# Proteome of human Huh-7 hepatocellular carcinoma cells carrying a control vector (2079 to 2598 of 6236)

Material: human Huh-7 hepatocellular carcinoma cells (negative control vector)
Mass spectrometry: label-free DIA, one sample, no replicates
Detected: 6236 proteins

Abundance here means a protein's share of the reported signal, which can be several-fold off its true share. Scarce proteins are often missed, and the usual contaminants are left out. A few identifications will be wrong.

PLD3 [Q8IV08]: 82 ppm; PUM3 [Q15397]: 82 ppm; NSUN5 [Q96P11]: 82 ppm; CLUH [O75153]: 82 ppm; SCRIB [Q14160]: 82 ppm; PXN [P49023]: 82 ppm; TMEM263 [Q8WUH6]: 82 ppm; PLS1 [Q14651]: 82 ppm; MEMO1 [Q9Y316]: 82 ppm; SMARCD2 [Q92925]: 82 ppm; PIGK [Q92643]: 81 ppm; ITPA [Q9BY32]: 81 ppm; NDUFA4 [O00483]: 81 ppm.
RNF126 [Q9BV68]: 81 ppm; ME1 [P48163]: 81 ppm; CSRP2 [Q16527]: 81 ppm; HEATR3 [Q7Z4Q2]: 81 ppm; RAB3GAP1 [Q15042]: 81 ppm; MARCKSL1 [P49006]: 81 ppm; JAGN1 [Q8N5M9]: 81 ppm; ACSS2 [Q9NR19]: 81 ppm; GATD3 [P0DPI2]: 81 ppm; ANLN [Q9NQW6]: 81 ppm; DNAJC11 [Q9NVH1]: 81 ppm; LIN7A [O14910]: 81 ppm; PRC1 [O43663]: 81 ppm.
RAB32 [Q13637]: 81 ppm; CMAS [Q8NFW8]: 80 ppm; EDC4 [Q6P2E9]: 80 ppm; NIPSNAP2 [O75323]: 80 ppm; RBM15 [Q96T37]: 80 ppm; RIMOC1 [A6NDU8]: 80 ppm; NSDHL [Q15738]: 80 ppm; PEF1 [Q9UBV8]: 80 ppm; AIP [O00170]: 80 ppm; TRMT112 [Q9UI30]: 80 ppm; ACADS [P16219]: 80 ppm; IK [Q13123]: 80 ppm; LRRFIP2 [Q9Y608]: 80 ppm.
PPP3CA [Q08209]: 80 ppm; PFDN5 [Q99471]: 80 ppm; PPP6C [O00743]: 80 ppm; ENAH [Q8N8S7]: 80 ppm; ARFIP2 [P53365]: 80 ppm; RALA [P11233]: 80 ppm; ECPAS [Q5VYK3]: 80 ppm; UBE2Z [Q9H832]: 79 ppm; CAP2 [P40123]: 79 ppm; SCD [O00767]: 79 ppm; XRCC1 [P18887]: 79 ppm; PPP2R1B [P30154]: 79 ppm; RIC8A [Q9NPQ8]: 79 ppm.
ITPR3 [Q14573]: 79 ppm; FAM136A [Q96C01]: 79 ppm; LAS1L [Q9Y4W2]: 79 ppm; CPSF1 [Q10570]: 79 ppm; PDCD11 [Q14690]: 79 ppm; NFS1 [Q9Y697]: 79 ppm; WDR82 [Q6UXN9]: 79 ppm; DIABLO [Q9NR28]: 79 ppm; AKT2 [P31751]: 79 ppm; ADAM9 [Q13443]: 79 ppm; VMP1 [Q96GC9]: 79 ppm; PHC2 [Q8IXK0]: 79 ppm; PML [P29590]: 79 ppm.
NLE1 [Q9NVX2]: 79 ppm; OGFOD1 [Q8N543]: 78 ppm; KIAA1217 [Q5T5P2]: 78 ppm; GIGYF2 [Q6Y7W6]: 78 ppm; MPST [P25325]: 78 ppm; SLC27A4 [Q6P1M0]: 78 ppm; NT5C2 [P49902]: 78 ppm; CDK2AP1/CDK2AP2 [O14519]: 78 ppm; TXNL4A [P83876]: 78 ppm; NDUFA5 [Q16718]: 78 ppm; TIMM22 [Q9Y584]: 78 ppm; TEX10 [Q9NXF1]: 78 ppm; SPG21 [Q9NZD8]: 78 ppm.
CXorf38 [Q8TB03]: 78 ppm; CTNNBL1 [Q8WYA6]: 78 ppm; DPP9 [Q86TI2]: 78 ppm; TJP2 [Q9UDY2]: 78 ppm; LCLAT1 [Q6UWP7]: 78 ppm; POLR2J [P52435]: 78 ppm; LIN7C [Q9NUP9]: 78 ppm; GOLGA2 [Q08379]: 77 ppm; CXADR [P78310]: 77 ppm; PLEKHA6 [Q9Y2H5]: 77 ppm; GTF3C1 [Q12789]: 77 ppm; NDUFB8 [O95169]: 77 ppm; GEMIN4 [P57678]: 77 ppm.
MRPL27 [Q9P0M9]: 77 ppm; RCN3 [Q96D15]: 77 ppm; RAB13 [P51153]: 77 ppm; LAMB1 [P07942]: 77 ppm; MTRR [Q9UBK8]: 77 ppm; LSG1 [Q9H089]: 77 ppm; METTL16 [Q86W50]: 77 ppm; TJP1 [Q07157]: 77 ppm; YLPM1 [P49750]: 77 ppm; CCDC50 [Q8IVM0]: 77 ppm; ANKLE2 [Q86XL3]: 77 ppm; NXF1 [Q9UBU9]: 77 ppm; AGK [Q53H12]: 77 ppm.
FN1 [P02751]: 77 ppm; RAB3GAP2 [Q9H2M9]: 77 ppm; PNPO [Q9NVS9]: 77 ppm; CHMP1B [Q7LBR1]: 77 ppm; CLASP1 [Q7Z460]: 77 ppm; SMCHD1 [A6NHR9]: 77 ppm; MRPL50 [Q8N5N7]: 77 ppm; HMOX2 [P30519]: 77 ppm; ARAF [P10398]: 76 ppm; PSMA2 [P25787]: 76 ppm; CLPP [Q16740]: 76 ppm; PALM2AKAP2 [Q9Y2D5]: 76 ppm; MRPS27 [Q92552]: 76 ppm.
CHAMP1 [Q96JM3]: 76 ppm; CDK9 [P50750]: 76 ppm; ACYP1 [P07311]: 76 ppm; KNSTRN [Q9Y448]: 76 ppm; UTP20 [O75691]: 76 ppm; ALG1 [Q9BT22]: 76 ppm; PSMB9 [P28065]: 76 ppm; RAP1A [P62834]: 76 ppm; RTF1 [Q92541]: 76 ppm; SEC62 [Q99442]: 76 ppm; NEMP1 [O14524]: 76 ppm; MAPK14 [Q16539]: 76 ppm; UBQLN2 [Q9UHD9]: 76 ppm.
CUL3 [Q13618]: 76 ppm; EEA1 [Q15075]: 75 ppm; HIBADH [P31937]: 75 ppm; HEXB [P07686]: 75 ppm; RAB5B [P61020]: 75 ppm; SLC35B2 [Q8TB61]: 75 ppm; THEM6 [Q8WUY1]: 75 ppm; IMP4 [Q96G21]: 75 ppm; RAP1GDS1 [P52306]: 75 ppm; TRMT61A [Q96FX7]: 75 ppm; MYO1B [O43795]: 75 ppm; CNN3 [Q15417]: 75 ppm; MRPL46 [Q9H2W6]: 75 ppm.
NBN [O60934]: 75 ppm; GTF3C2 [Q8WUA4]: 75 ppm; AXL [P30530]: 75 ppm; CC2D1A [Q6P1N0]: 74 ppm; KMT2D [O14686]: 74 ppm; TASOR [Q9UK61]: 74 ppm; RABIF [P47224]: 74 ppm; ABCB6 [Q9NP58]: 74 ppm; PYM1 [Q9BRP8]: 74 ppm; NIPBL [Q6KC79]: 74 ppm; DUSP12 [Q9UNI6]: 74 ppm; DNAJC21 [Q5F1R6]: 74 ppm; H1-0 [P07305]: 74 ppm.
ENO2 [P09104]: 74 ppm; URM1 [Q9BTM9]: 74 ppm; PPCS [Q9HAB8]: 74 ppm; PUM1 [Q14671]: 74 ppm; TATDN1 [Q6P1N9]: 74 ppm; FBXO22 [Q8NEZ5]: 74 ppm; CEP170 [Q5SW79]: 74 ppm; EIF4A2 [Q14240]: 74 ppm; ITGB5 [P18084]: 74 ppm; WRNIP1 [Q96S55]: 74 ppm; EXOSC4 [Q9NPD3]: 74 ppm; HLA-E [P13747]: 74 ppm; APP [P05067]: 74 ppm.
LARP4B [Q92615]: 74 ppm; DDX31 [Q9H8H2]: 74 ppm; VPS25 [Q9BRG1]: 74 ppm; ADPRS [Q9NX46]: 74 ppm; PDHX [O00330]: 74 ppm; USP10 [Q14694]: 74 ppm; SRA1 [Q9HD15]: 73 ppm; TKFC [Q3LXA3]: 73 ppm; NHERF2 [Q15599]: 73 ppm; RBM28 [Q9NW13]: 73 ppm; MRE11 [P49959]: 73 ppm; PAPOLA [P51003]: 73 ppm; WDR44 [Q5JSH3]: 73 ppm.
BCL2L13 [Q9BXK5]: 73 ppm; PTPN23 [Q9H3S7]: 73 ppm; RHOF [Q9HBH0]: 73 ppm; UROD [P06132]: 73 ppm; EXOC7 [Q9UPT5]: 73 ppm; BCAS2 [O75934]: 73 ppm; ALDH5A1 [P51649]: 73 ppm; CCS [O14618]: 73 ppm; PIGS [Q96S52]: 72 ppm; CTSZ [Q9UBR2]: 72 ppm; PLCB3 [Q01970]: 72 ppm; DLG1 [Q12959]: 72 ppm; WDR48 [Q8TAF3]: 72 ppm.
NUP50 [Q9UKX7]: 72 ppm; CRKL [P46109]: 72 ppm; YTHDC2 [Q9H6S0]: 72 ppm; CSNK2A1 [P68400]: 72 ppm; CD47 [Q08722]: 72 ppm; MAP7D1 [Q3KQU3]: 72 ppm; ERLIN1 [O75477]: 72 ppm; OTUD4 [Q01804]: 72 ppm; ZNF827 [Q17R98]: 72 ppm; PFKFB2 [O60825]: 72 ppm; BID [P55957]: 72 ppm; CDK5 [Q00535]: 72 ppm; PDCD2L [Q9BRP1]: 72 ppm.
AIFM2 [Q9BRQ8]: 72 ppm; NIPSNAP3A [Q9UFN0]: 72 ppm; P3H2 [Q8IVL5]: 72 ppm; CD63 [P08962]: 72 ppm; MRPS15 [P82914]: 72 ppm; SURF6 [O75683]: 72 ppm; CBFB [Q13951]: 72 ppm; SORBS3 [O60504]: 71 ppm; NDUFC2 [O95298]: 71 ppm; GRWD1 [Q9BQ67]: 71 ppm; COL4A1 [P02462]: 71 ppm; VPS4B [O75351]: 71 ppm; TARS2 [Q9BW92]: 71 ppm.
DDB2 [Q92466]: 71 ppm; LEMD2 [Q8NC56]: 71 ppm; GIPC3 [Q8TF64]: 71 ppm; ATP5IF1 [Q9UII2]: 71 ppm; GLG1 [Q92896]: 71 ppm; SH3GLB1 [Q9Y371]: 71 ppm; PDLIM5 [Q96HC4]: 71 ppm; CNOT1 [A5YKK6]: 71 ppm; SURF2 [Q15527]: 71 ppm; PPIE [Q9UNP9]: 71 ppm; GK/GK3 [P32189]: 71 ppm; PACS1 [Q6VY07]: 71 ppm; ECE1 [P42892]: 71 ppm.
CSK [P41240]: 71 ppm; SMPD4 [Q9NXE4]: 71 ppm; YIPF6 [Q96EC8]: 71 ppm; COPS6 [Q7L5N1]: 70 ppm; SLC4A1AP [Q9BWU0]: 70 ppm; MTARC2 [Q969Z3]: 70 ppm; CISD2 [Q8N5K1]: 70 ppm; NUP54 [Q7Z3B4]: 70 ppm; CHMP2B [Q9UQN3]: 70 ppm; ATP13A1 [Q9HD20]: 70 ppm; SIN3A [Q96ST3]: 70 ppm; LYAR [Q9NX58]: 70 ppm; HEXA [P06865]: 70 ppm.
PRIM1 [P49642]: 70 ppm; SUPT6H [Q7KZ85]: 70 ppm; LRRC40 [Q9H9A6]: 70 ppm; BCAT2 [O15382]: 70 ppm; SLC35F6 [Q8N357]: 70 ppm; RING1 [Q06587]: 70 ppm; DHRS4 [Q9BTZ2]: 70 ppm; GATAD2B [Q8WXI9]: 70 ppm; CENPB [P07199]: 70 ppm; PPP4R3A [Q6IN85]: 70 ppm; CYP2S1 [Q96SQ9]: 70 ppm; STX5 [Q13190]: 70 ppm; PTGFRN [Q9P2B2]: 70 ppm.
NUDT21 [O43809]: 70 ppm; THOC1 [Q96FV9]: 70 ppm; SCO1 [O75880]: 70 ppm; LRPAP1 [P30533]: 70 ppm; IGF2BP2 [Q9Y6M1]: 70 ppm; CDC42EP1 [Q00587]: 70 ppm; SRPK1 [Q96SB4]: 70 ppm; UFL1 [O94874]: 70 ppm; SCYL1 [Q96KG9]: 70 ppm; GRN [P28799]: 69 ppm; DNAJC2 [Q99543]: 69 ppm; CEBPZ [Q03701]: 69 ppm; NUP62 [P37198]: 69 ppm.
SUMO3 [P55854]: 69 ppm; NRBP1 [Q9UHY1]: 69 ppm; PRKAG1 [P54619]: 69 ppm; H2AZ1/H2AZ2 [P0C0S5]: 69 ppm; MRPS25 [P82663]: 69 ppm; SNX27 [Q96L92]: 69 ppm; SAMHD1 [Q9Y3Z3]: 69 ppm; IRF2BP1 [Q8IU81]: 69 ppm; ATAD3A [Q9NVI7]: 69 ppm; NGDN [Q8NEJ9]: 69 ppm; ADAR [P55265]: 69 ppm; VPS11 [Q9H270]: 69 ppm; RAB11FIP1 [Q6WKZ4]: 69 ppm.
GTF2F2 [P13984]: 69 ppm; NUDCD2 [Q8WVJ2]: 69 ppm; PDS5B [Q9NTI5]: 69 ppm; OASL [Q15646]: 69 ppm; EFL1 [Q7Z2Z2]: 69 ppm; STAT5A [P42229]: 69 ppm; IPO8 [O15397]: 69 ppm; CDC27 [P30260]: 69 ppm; OXA1L [Q15070]: 69 ppm; DHX38 [Q92620]: 69 ppm; FGF2 [P09038]: 69 ppm; SHC1 [P29353]: 69 ppm; TRMT1L [Q7Z2T5]: 68 ppm.
RBBP5 [Q15291]: 68 ppm; NECAP2 [Q9NVZ3]: 68 ppm; EIF2B3 [Q9NR50]: 68 ppm; TOR1A [O14656]: 68 ppm; PEA15 [Q15121]: 68 ppm; NIF3L1 [Q9GZT8]: 68 ppm; KLHDC4 [Q8TBB5]: 68 ppm; HIP1R [O75146]: 68 ppm; SDF2L1 [Q9HCN8]: 68 ppm; ARHGEF7 [Q14155]: 68 ppm; NOL6 [Q9H6R4]: 68 ppm; NKRF [O15226]: 68 ppm; SH2D4A [Q9H788]: 68 ppm.
NCK1 [P16333]: 68 ppm; SEC23IP [Q9Y6Y8]: 68 ppm; WASHC4 [Q2M389]: 68 ppm; HACL1 [Q9UJ83]: 68 ppm; THUMPD1 [Q9NXG2]: 68 ppm; ORMDL3 [Q8N138]: 67 ppm; MRPL58 [Q14197]: 67 ppm; SPART [Q8N0X7]: 67 ppm; RNF40 [O75150]: 67 ppm; SH3GL1 [Q99961]: 67 ppm; PARVA [Q9NVD7]: 67 ppm; SNAPIN [O95295]: 67 ppm; MRPS18A [Q9NVS2]: 67 ppm.
RNF149 [Q8NC42]: 67 ppm; CCDC134 [Q9H6E4]: 67 ppm; MRPL13 [Q9BYD1]: 67 ppm; POLR1A [O95602]: 67 ppm; PPIL4 [Q8WUA2]: 67 ppm; BTF3 [P20290]: 67 ppm; SERPINB5 [P36952]: 67 ppm; NIT1 [Q86X76]: 67 ppm; UBA5 [Q9GZZ9]: 67 ppm; NIPSNAP1 [Q9BPW8]: 67 ppm; CRYZL1 [O95825]: 67 ppm; C11orf68 [Q9H3H3]: 67 ppm; GYS1 [P13807]: 67 ppm.
DHFR [P00374]: 67 ppm; AHCTF1 [Q8WYP5]: 66 ppm; UTP18 [Q9Y5J1]: 66 ppm; ADAM10 [O14672]: 66 ppm; QPCTL [Q9NXS2]: 66 ppm; PIGT [Q969N2]: 66 ppm; UBE4B [O95155]: 66 ppm; SLC4A2 [P04920]: 66 ppm; RUFY1 [Q96T51]: 66 ppm; MBD3 [O95983]: 66 ppm; ARMCX3 [Q9UH62]: 66 ppm; NDUFB6 [O95139]: 66 ppm; YTHDC1 [Q96MU7]: 66 ppm.
SYNPO [Q8N3V7]: 66 ppm; ADGRE5 [P48960]: 66 ppm; CEBPB [P17676]: 66 ppm; MRPL47 [Q9HD33]: 66 ppm; TRIOBP [Q9H2D6]: 66 ppm; GGT1 [P19440]: 66 ppm; DIDO1 [Q9BTC0]: 66 ppm; GMPR2 [Q9P2T1]: 66 ppm; CIZ1 [Q9ULV3]: 66 ppm; VAV2 [P52735]: 65 ppm; GMDS [O60547]: 65 ppm; FERMT1 [Q9BQL6]: 65 ppm; HIBCH [Q6NVY1]: 65 ppm.
CPSF2 [Q9P2I0]: 65 ppm; BUD31 [P41223]: 65 ppm; HMCES [Q96FZ2]: 65 ppm; CYRIB [Q9NUQ9]: 65 ppm; LMAN2L [Q9H0V9]: 65 ppm; UFC1 [Q9Y3C8]: 65 ppm; SLC12A7 [Q9Y666]: 65 ppm; MRPL2 [Q5T653]: 65 ppm; GNAI1 [P63096]: 65 ppm; FOXRED1 [Q96CU9]: 65 ppm; PDE12 [Q6L8Q7]: 65 ppm; NEK9 [Q8TD19]: 65 ppm; SELENOT [P62341]: 65 ppm.
PDE3A [Q14432]: 65 ppm; IRS2 [Q9Y4H2]: 65 ppm; IFITM3 [Q01628]: 65 ppm; MORF4L2 [Q15014]: 65 ppm; CTPS2 [Q9NRF8]: 65 ppm; CRNKL1 [Q9BZJ0]: 65 ppm; MRPS9 [P82933]: 65 ppm; LARP7 [Q4G0J3]: 65 ppm; NDC1 [Q9BTX1]: 65 ppm; LXN [Q9BS40]: 65 ppm; UQCRQ [O14949]: 65 ppm; SDF2 [Q99470]: 65 ppm; ATP6V0A1 [Q93050]: 65 ppm.
AP3D1 [O14617]: 65 ppm; MRPL3 [P09001]: 65 ppm; DRG2 [P55039]: 65 ppm; IRGQ [Q8WZA9]: 65 ppm; TAP1 [Q03518]: 65 ppm; NOL7 [Q9UMY1]: 65 ppm; THUMPD3 [Q9BV44]: 65 ppm; SMARCA4 [P51532]: 65 ppm; TMEM245 [Q9H330]: 64 ppm; YIPF5 [Q969M3]: 64 ppm; IKBIP [Q70UQ0]: 64 ppm; OGT [O15294]: 64 ppm; NOP53 [Q9NZM5]: 64 ppm.
MRPL18 [Q9H0U6]: 64 ppm; CWC15 [Q9P013]: 64 ppm; GABPA [Q06546]: 64 ppm; AAK1 [Q2M2I8]: 64 ppm; TSG101 [Q99816]: 64 ppm; FAR1 [Q8WVX9]: 64 ppm; RHOT2 [Q8IXI1]: 64 ppm; CPSF3 [Q9UKF6]: 64 ppm; CLIC4 [Q9Y696]: 64 ppm; ZC3H18 [Q86VM9]: 64 ppm; GPHN [Q9NQX3]: 64 ppm; CRMP1 [Q14194]: 64 ppm; DNTTIP2 [Q5QJE6]: 64 ppm.
RHOB [P62745]: 64 ppm; NOL10 [Q9BSC4]: 64 ppm; EPDR1 [Q9UM22]: 64 ppm; EDC3 [Q96F86]: 64 ppm; MT-ND4 [P03905]: 64 ppm; EIF2D [P41214]: 64 ppm; RNF213 [Q63HN8]: 64 ppm; RRAS [P10301]: 64 ppm; YTHDF2 [Q9Y5A9]: 63 ppm; SAMD9 [Q5K651]: 63 ppm; PLPP3 [O14495]: 63 ppm; PPP4C [P60510]: 63 ppm; FANCI [Q9NVI1]: 63 ppm.
PHLDB2 [Q86SQ0]: 63 ppm; TAGLN [Q01995]: 63 ppm; ARFGAP2 [Q8N6H7]: 63 ppm; PPIL3 [Q9H2H8]: 63 ppm; NME3 [Q13232]: 63 ppm; NELFB [Q8WX92]: 63 ppm; DMD [P11532]: 63 ppm; AGL [P35573]: 63 ppm; MTA1 [Q13330]: 63 ppm; TMEM165 [Q9HC07]: 63 ppm; DNAJB4 [Q9UDY4]: 63 ppm; PTGES2 [Q9H7Z7]: 63 ppm; STK10 [O94804]: 63 ppm.
ABHD14B [Q96IU4]: 63 ppm; RIN1 [Q13671]: 63 ppm; CDK6 [Q00534]: 63 ppm; TLE1 [Q04724]: 63 ppm; THOC5 [Q13769]: 63 ppm; SUPT4H1 [P63272]: 62 ppm; NDUFS3 [O75489]: 62 ppm; CHD1 [O14646]: 62 ppm; NEDD8 [Q15843]: 62 ppm; APEH [P13798]: 62 ppm; PLEKHA2 [Q9HB19]: 62 ppm; DR1 [Q01658]: 62 ppm; SLC30A7 [Q8NEW0]: 62 ppm.
ATP6AP1 [Q15904]: 62 ppm; TMEM160 [Q9NX00]: 62 ppm; UBE2O [Q9C0C9]: 62 ppm; MPG [P29372]: 62 ppm; WAPL [Q7Z5K2]: 62 ppm; WDR59 [Q6PJI9]: 62 ppm; CHMP1A [Q9HD42]: 62 ppm; DAG1 [Q14118]: 62 ppm; ABCB10 [Q9NRK6]: 62 ppm; MRPS28 [Q9Y2Q9]: 62 ppm; CFAP298 [P57076]: 62 ppm; ISG15 [P05161]: 62 ppm; DTD1 [Q8TEA8]: 62 ppm.
CCDC93 [Q567U6]: 62 ppm; PTTG1IP [P53801]: 62 ppm; TMEM214 [Q6NUQ4]: 62 ppm; AGRN [O00468]: 62 ppm; GPX8 [Q8TED1]: 62 ppm; SEPTIN10 [Q9P0V9]: 62 ppm; TMX2 [Q9Y320]: 62 ppm; AP1S1 [P61966]: 62 ppm; POGLUT2 [Q6UW63]: 62 ppm; SNAP29 [O95721]: 61 ppm; KIF2A [O00139]: 61 ppm; PPWD1 [Q96BP3]: 61 ppm; TFB2M [Q9H5Q4]: 61 ppm.
STX6 [O43752]: 61 ppm; CDC123 [O75794]: 61 ppm; SYNE1 [Q8NF91]: 61 ppm; HNRNPDL [O14979]: 61 ppm; TMX3 [Q96JJ7]: 61 ppm; PI4K2A [Q9BTU6]: 61 ppm; ENY2 [Q9NPA8]: 61 ppm; NVL [O15381]: 61 ppm; GOLGB1 [Q14789]: 61 ppm; RNF113A [O15541]: 61 ppm; PPIG [Q13427]: 61 ppm; UAP1L1 [Q3KQV9]: 61 ppm; PBXIP1 [Q96AQ6]: 61 ppm.
AAR2 [Q9Y312]: 61 ppm; UBAP2 [Q5T6F2]: 61 ppm; PURB [Q96QR8]: 61 ppm; MRPL34 [Q9BQ48]: 61 ppm; GLE1 [Q53GS7]: 60 ppm; COL7A1 [Q02388]: 60 ppm; MAP2K6 [P52564]: 60 ppm; TFB1M [Q8WVM0]: 60 ppm; SEPTIN8 [Q92599]: 60 ppm; ZNF490 [Q9ULM2]: 60 ppm; STXBP1 [P61764]: 60 ppm; DCXR [Q7Z4W1]: 60 ppm; TP53I3 [Q53FA7]: 60 ppm.
PYCR3 [Q53H96]: 60 ppm; PLXNB2 [O15031]: 60 ppm; STRN [O43815]: 60 ppm; NOB1 [Q9ULX3]: 60 ppm; WNK1 [Q9H4A3]: 60 ppm; ARPIN [Q7Z6K5]: 60 ppm; NIP7 [Q9Y221]: 60 ppm; MYCBP [Q99417]: 60 ppm; VTA1 [Q9NP79]: 60 ppm; FNDC3A [Q9Y2H6]: 60 ppm; SCAF11 [Q99590]: 60 ppm; GNAO1 [P09471]: 60 ppm; SELENBP1 [Q13228]: 60 ppm.